# Caenorhabditis elegans ndub-8 NADH dehydrogenase [ubiquinone] 1 beta subcomplex subunit 8, mitochondrial

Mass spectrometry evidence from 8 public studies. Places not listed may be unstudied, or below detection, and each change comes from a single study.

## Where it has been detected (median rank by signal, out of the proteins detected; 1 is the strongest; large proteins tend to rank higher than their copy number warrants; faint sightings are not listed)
L4 larva | #540 of 1700 (1 study)
intestine | #650 of 2200 (1 study)
whole organism | #1100 of 5100 (3 studies, 890 to 2200)
whole animal | #2000 of 4300 (1 study)

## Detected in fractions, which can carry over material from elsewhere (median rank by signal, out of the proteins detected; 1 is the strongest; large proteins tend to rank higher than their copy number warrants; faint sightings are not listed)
whole animal, polysomes | #220 of 2900 (1 study)
whole animal, insoluble fraction | #700 of 3900 (1 study)

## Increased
rpn-6 RNAi vs empty vector RNAi — whole day 5 adult Caenorhabditis elegans worms — 1.8× (n=3)